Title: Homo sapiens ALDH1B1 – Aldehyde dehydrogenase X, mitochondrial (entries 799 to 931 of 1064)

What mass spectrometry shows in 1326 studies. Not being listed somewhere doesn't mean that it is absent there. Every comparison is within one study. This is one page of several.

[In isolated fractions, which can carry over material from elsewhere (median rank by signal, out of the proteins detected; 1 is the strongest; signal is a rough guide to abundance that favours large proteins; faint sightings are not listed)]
• MDS-L cells, nucleus: #660 of 2400 (1 study)
• liver, microsomes: #840 of 3800 (1 study)
• NCCIT cells, membranes: #830 of 3400 (1 study)
• MM.1S cells, cell surface: #840 of 2900 (1 study)
• engineered vascular tissue, soluble extract: #1400 of 8100 (1 study)
• engineered vascular tissue, ECM-enriched extract (guanidine): #1400 of 7800 (1 study)
• kidney organoids, extracellular matrix: #970 of 3500 (1 study)
• plasma cells, cell surface: #980 of 3500 (1 study)
• HBEC34-KT cells, culture medium: #1200 of 5000 (1 study)
• BEAS-2B cells, cytoplasm: #1100 of 3800 (1 study)
• HEK293F cells, cytoplasm: #1400 of 5700 (1 study)
• metastatic melanoma tissue, extracellular vesicles: #1500 of 6000 (1 study)
• angular gyrus, Sarkosyl-soluble fraction: #1200 of 4000 (1 study)
• Huh7 cells, cytoplasm: #1500 of 5700 (1 study)
• IMR-90 cells, soluble fraction: #1700 of 7100 (1 study)
• foreskin fibroblasts, cytoplasm: #1700 of 5900 (1 study)
• HEK293T cells, microsomes: #1900 of 6400 (1 study)
• angular gyrus, sarkosyl-insoluble fraction: #2100 of 7500 (1 study)
• IMR-90 cells, insoluble fraction: #2100 of 7300 (1 study)

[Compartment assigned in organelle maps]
• mitochondrion: U2OS cells, NCI-H1975 cells, Flp-In 293 cells, MRC-5 cells, HFFF2 cells, fibroblasts, HEK293 cells, SGBS adipocytes, THP-1 cells, iNeurons, iPSC-CMs, CFBE41o- cells, A549 cells

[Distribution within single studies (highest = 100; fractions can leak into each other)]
• prostate cancer cell lines 100, soft tissue cancer cell lines 94, biliary tract cancer cell lines 81, large intestine cancer cell lines 76, down to haematopoietic and lymphoid cancer cell lines 36
• HCC70 cells 100, HCC1569 cells 95, BT-549 cells 90, HCC1937 cells 89, down to SK-BR-3 cells 51
• BT-20 cells 100, HCC38 cells 92, HCC1143 cells 83, CAL-51 cells 57, down to T47D cells 30
• HCC2157 cells 100, HCC1599 cells 47, HCC1937 cells 45, MDA-MB-231 cells 43, down to SUM185PE cells 20
• induced pluripotent stem cells 100, neural progenitor cells 32, cortical neurons 25
• hepatocytes 100, hepatic stellate cells 12, Kupffer cells 7, liver sinusoidal endothelial cells 2
• A-498 cells 100, ACHN cells 36, ECRF24 cells 24, Caki-1 cells 22, down to Caki-2 cells 14
• RS4;11 cells cell surface 100, EBV B lymphoblastoid cells cell surface 72, TOM-1 cells cell surface 67, BEL-1 cells cell surface 40, down to BV-173 cells cell surface 20
• HL-60 cells 100, PLB-985 cells 47, SD-1 cells 37, KG-1a cells 36, down to SET-2 cells 3
• SH-4 cells 100, G-361 cells 37, A375 cells 24, RPMI-7951 cells 22, down to SK-MEL-1 cells 4
• CCRF-SB cells 100, COG-LL-356h cells 93, 697 cells 77, MOLT-16 cells 68, down to Jurkat cells 12
• KYSE-270 cells 100, SU.86.86 cells 32, COR-L24 cells 16, TT cells 9
• embryonic stem cells 100, foreskin fibroblasts 79, 2102Ep cells 35
• fibroblastic foci 100, mature scar 46, lung alveoli 28
• Caco-2 cells membranes 100, PNT2 cells membranes 21
• NUGC cells 100, HFE cells 36, MKN cells 19
• induced pluripotent stem cells 100, iPSC-derived endothelial cells 58, HUVEC 19
• fractions of trophectoderm stem cells: nanovesicles 100, whole 45
• HEK293T cells 100, SK-N-AS cells 65, CAL-33 cells 31
• adipocytes 100, white adipose tissue 51, stromal vascular fraction 43
• HepG2 cells 100, PLC/PRF/5 cells 34, SNU-182 cells 31, HuH-6 cells 31, down to HLE cells 3
• SK-MEL-2 cells 100, NCI-H1975 cells 97, K562 cells 70, BLM cells 43, down to NCI-H2030 cells 3
• Panc 10.05 cells 100, MIA PaCa-2 cells 66, HPAC cells 45, PANC-1 cells 44, down to SW1990 cells 23
• HepG2 cells 100, LNCaP cells 17, RKO cells 14, GAMG cells 13, down to Jurkat cells 1
• HepG2 cells 100, PLC/PRF/5 cells 34, SNU-182 cells 31, Huh-6 cells 31, down to HLE cells 3
• pancreatic stellate cells 100, PANC-1 and stellate cell co-culture 35, PANC-1 cells 23
• pancreatic stellate cells 100, PANC-1 and stellate cell co-culture 42, PANC-1 cells 28
• SK-OV-3 cells 100, OVSAHO cells 61, A2780 cells 61, CaOV3 cells 46, down to JHOC-5 cells 30
• gastric tumor stroma 100, gastric tumor tissue 33, gastric tumor tissue immune cells 19
• fractions of neural stem cells: cytosol 100, whole 82, nucleus 23
• K562 cells 100, MOLM-16 cells 32, NOMO-1 cells 4
• MCF10A cells 100, BT-549 cells 58, MDA-MB-231 cells 32
• fractions of HEK293T cells: whole 100, REEP5-positive ER membrane vesicles 37, microsomes 29
• fractions of HEK293T cells: whole 100, SEC61b-positive ER membrane vesicles 28, microsomes 22
• fractions of MDA-MB-231 cells: motile vesicles 100, blebbisomes 44, large extracellular vesicles 14, small extracellular vesicles 11

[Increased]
• actinomycin D + nutlin-3a vs untreated, in human A549 lung carcinoma cells (lysate): 4.3x (n=3)
• RTCB knockout vs non-targeting control, both pre-treated with interferon alpha, in human A549 lung adenocarcinoma cells pre-treated with interferon alpha: 1.5x (n=4)
• osteogenic induction for 14 days vs growth medium (day 0), mock control cells, in human ASC/TERT1 adipose-derived mesenchymal stem cells carrying an empty vector: 1.6x (n=3)
• p62 knockdown vs control shRNA, in cultured human cancer cells carrying mutant p53 R273H: 1.8x (n=2)
• p53 and p62 double knockdown vs control shRNA, in cultured human cancer cells carrying mutant p53 R273H: 2x (n=2)
• STM METTL3 inhibitor vs DMSO, in cultured human cells: 2x (n=4)
• rosiglitazone vs solvent control, in adipocytes differentiated in culture from stromal vascular fraction cells of human subcutaneous adipose tissue: 2.9x (n=7)
• Barrett's esophagus vs normal esophagus, in esophageal biopsies from humans: 1.9x (n=5)
• STIL vs FOXJ1-negative epithelium, in laser-microdissected epithelial cells from human fallopian tube lesions and high-grade serous carcinoma: 2x (n=8)
• invasive carcinoma vs FOXJ1-negative epithelium, in laser-microdissected epithelial cells from human fallopian tube lesions and high-grade serous carcinoma: 1.9x (n=6)
• hypoxia (1% O2, 1 week) vs normoxia (21% O2), in human HEK293 wild-type cells: 2.3x (n=3)
• AIFM1 knockout vs wild type, in AIFM1 complex size-exclusion fractions (100-200 kDa) of lysates from human HEK293T cells: quantified only in AIFM1 KO (n=4)
• MG132 vs DMSO in cysteine-free medium, in human HEK293T cells: 2.5x (n=4)
• follistatin vs untreated, in human embryonic stem cell-derived skeletal muscle myotubes (GENEA016 line) differentiated in culture: 1.5x (n=3)
• narciclasine (24 h) vs DMSO, in human HMC3 microglial cells: 1.8x (n=3)
• Torin2 (24 h) vs DMSO, in human HMC3 microglial cells: 1.8x (n=3)
• ionizing radiation-induced senescence vs proliferating cells, in human hTERT RPE-1 retinal pigment epithelial cells: 2.6x (n=4)
• replicative senescent vs proliferative, in NP-40-insoluble fraction of human IMR90 lung fibroblasts: 1.6x (n=4)
• replicative senescent vs proliferative, both ATP-supplemented, in NP-40-soluble fraction of human IMR90 lung fibroblasts: 1.6x (n=4)
• pro-fibrotic conditions (no bFGF, higher seeding density) vs control (bFGF), in decellularized extracellular matrix deposited by iPSC-derived cardiac fibroblasts: 2.5x (n=3)
• day 60 vs day 5 of maturation, wild type, in human iPSC-derived cardiomyocytes: 2.4x (n=3)
• day 7 of neuronal differentiation vs undifferentiated iPSCs, in human KOLF2.1J iPSCs differentiated into neurons in culture: 1.8x (n=5)
• differentiation day 1 (24 h) vs proliferating myoblasts (day -1), in immortalized human KM155C25 skeletal muscle satellite cells: 1.6x (n=3)
• differentiation day 2 (48 h) vs proliferating myoblasts (day -1), in immortalized human KM155C25 skeletal muscle satellite cells: 2.2x (n=3)
• differentiation day 3 (72 h) vs proliferating myoblasts (day -1), in immortalized human KM155C25 skeletal muscle satellite cells: 2.9x (n=3)
• differentiation day 4 (96 h) vs proliferating myoblasts (day -1), in immortalized human KM155C25 skeletal muscle satellite cells: 3.4x (n=3)
• LNCaP prostate cancer cells vs benign RWPE-1 cells, both in MEM, in human LNCaP prostate cancer cells vs human RWPE-1 benign prostate epithelial cells: 2.8x (n=3)
• classical Hodgkin lymphoma cells vs small lymphocytic lymphoma cells, in laser-microdissected cells from FFPE lymph node tissue of a patient with composite lymphoma: 2.4x (n=4, technical repeats)
• palbociclib (7 days) vs DMSO, in serum-containing medium, in human MDA-MB-231 breast cancer cells: 2.2x (n=2)
• palbociclib (7 days) vs DMSO, serum-free medium for the last 24 h, in human MDA-MB-231 breast cancer cells: 2.5x (n=3)
• radioresistant vs parental (radiosensitive), in human MDA-MB-231 triple-negative breast cancer cells: 2.1x (n=3)
• doxycycline-induced EWSR1-FLI1 knockdown vs untreated, in human MHH-ES-1 Ewing sarcoma cells with doxycycline-inducible EWSR1-FLI1 shRNA: 2.1x (n=3)
• TA shRNA knockdown vs wild type (10 days), in human MKL-1 Merkel cell carcinoma cells: 2.5x (n=3)
• day 10 vs day 1 of differentiation, without IGF1, in primary human myotubes differentiated in culture from skeletal muscle myoblasts in serum-free medium: 1.7x (n=4)
• day 10 vs day 1 of differentiation, with IGF1, in primary human myotubes differentiated in culture from skeletal muscle myoblasts in serum-free medium: 2.1x (n=4)
• DOT1L inhibitor plus EZH2 inhibitor vs DMSO, in human OCI-Ly18 diffuse large B cell lymphoma cells: 1.6x (n=4)
• doxycycline-induced CDS2 knockout vs DMSO vehicle, in human OMM2.5 uveal melanoma cells expressing Cas9 with a doxycycline-inducible CDS2 sgRNA: 1.4x (n=3)
• RMC-7977 (168 h) vs DMSO, in human PANC-1 pancreatic cancer cells: 1.6x (n=3)
• day 59 duct-like organoids vs day 13 pancreatic progenitors, in pancreatic cells differentiated in vitro from human embryonic stem cell line HUES8: 1.6x (n=3)
• 500 nM brequinar (7 days) vs DMSO, in human PaTu-8902 pancreatic cancer cells: 1.6x (n=3)
• 5 uM brequinar (7 days) vs DMSO, in human PaTu-8902 pancreatic cancer cells: 1.5x (n=3)
• 5 uM brequinar (24 h) vs DMSO, in human PaTu-8988T pancreatic cancer cells: 1.4x (n=3)
• signet ring carcinoma cells vs non-cancerous epithelial cells, in laser-microdissected cells from formalin-fixed prostate tissue of a patient with signet ring cell carcinoma: 4.4x (n=3)
• day 18 vs day 0 of neuronal induction, 2D culture, in human ReNcell neural stem cells differentiated into neurons: 1.4x (n=2)
• palbociclib 6 days vs 2 days, in human RPE1 cells arrested in G1 with palbociclib: 1.4x (n=3)
• FT671 vs DMSO, undifferentiated, in human SH-SY5Y neuroblastoma cells: 1.7x (n=3)
• retinoic acid in 10% FBS for 6 days vs undifferentiated, in human SH-SY5Y neuroblastoma cells: 2x (n=3)
• differentiation for 10 days vs undifferentiated, wild type, in human SH-SY5Y neuroblastoma cells: 2.4x (n=3)
• long-term endurance training vs untrained, in men, in vastus lateralis skeletal muscle of adult men: 1.5x (n=9)
• 8 weeks of resistance training vs before training, type II fibers, in pooled type II muscle fibers from skeletal muscle of men: 1.6x (n=12)
• 8 weeks of resistance training vs before training, type II fibers, in pooled type II muscle fibers from skeletal muscle of women: 2x (n=12)
• after vs before 4 weeks of resistance training, in pooled Type II muscle fibres from vastus lateralis of young men in the resistance training group: 1.9x (n=9)
• leiomyosarcoma vs undifferentiated pleomorphic sarcoma, in formalin-fixed paraffin-embedded soft tissue sarcoma tumours from patients: 2.4x (n=10)
• EZH2 inhibitor vs DMSO, in human SU-DHL-6 diffuse large B cell lymphoma cells: 2.1x (n=4)
• DOT1L inhibitor plus EZH2 inhibitor vs DMSO, in human SU-DHL-6 diffuse large B cell lymphoma cells: 1.7x (n=4)
• MVA infection (12 h) vs mock-infected (12 h), in PMA-differentiated human THP-1 macrophages: 1.5x (n=2)
• MVA infection with cytosine arabinoside (12 h) vs mock-infected (12 h), in PMA-differentiated human THP-1 macrophages: 1.4x (n=2)
• c-Myc overexpression vs immortalized TS cells, in human TIG-3 diploid fibroblasts: 2.8x (n=4)
• RAD23B siRNA vs non-targeting control siRNA, in etoposide-induced senescent cells, in human WI-38 fibroblasts made senescent by etoposide treatment: 1.4x (n=4)
• RAD23B siRNA vs non-targeting control siRNA, in replicatively senescent cells, in human WI-38 fibroblasts replicatively senescent at population doubling level 68: 1.3x (n=4)

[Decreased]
• PeS-9 (4 µM, 48 h) vs DMSO vehicle, in human 22Rv1 prostate cancer cells: 1.8x (n=3)
• dBET6-resistant vs parental, in human A1847 ovarian cancer cells: 1.5x (n=4)
• Crohn's disease affected area vs control, in ascending colon biopsies from pediatric patients: 2.3x (n=32)
• ulcerative colitis affected area vs control, in ascending colon biopsies from pediatric patients: 3.6x (n=30)
• SARS-CoV-2 infection vs mock, in primary human brain astrocytes cultured from healthy cortical tissue: 1.9x (n=3)
• HIV-1 and SARS-CoV-2 co-infection vs mock, in primary human brain astrocytes cultured from healthy cortical tissue: 2.2x (n=3)
• BT-549 triple-negative breast cancer cells vs non-tumorigenic MCF-10A cells, in human BT-549 breast cancer cells vs human MCF-10A breast epithelial cells: 1.7x (n=9)
• 3D culture vs 2D culture, in human C3A hepatocellular carcinoma cells: 2.3x (n=3)
• hESC-macrophage engraftment vs no macrophages, day 3, in engineered cardiac microtissues from human embryonic stem cell-derived cardiomyocytes and fibroblasts: 1.7x (n=7)
• hESC-macrophage engraftment vs no macrophages, day 14, in engineered cardiac microtissues from human embryonic stem cell-derived cardiomyocytes and fibroblasts: 1.9x (n=9)
• day 25 vs day 0 of differentiation, in human cerebral organoids derived from stem cells: 1.5x (n=4)
• day 43 vs day 0 of differentiation, in human cerebral organoids derived from stem cells: 1.8x (n=4)
• day 70 vs day 0 of differentiation, in human cerebral organoids derived from stem cells: 2x (n=4)
• day 120 vs day 0 of differentiation, in human cerebral organoids derived from stem cells: 2.2x (n=4)
• differentiated cells vs stem cells, in differentiated epithelial cells of human colon organoids grown in vitro vs stem cells of human colon organoids grown in vitro: 1.9x (n=3)
• colorectal cancer vs adenoma, in colorectal carcinoma tissue vs colorectal adenoma tissue: 1.9x (n=30)
• FBL knockdown vs scrambled control, 96 h, in cultured human cells: 1.4x (n=3)
• 3D bioreactor vs 2D plate culture, exomeres, in conditioned medium of human DiFi colorectal cancer cells: 4.5x (n=3)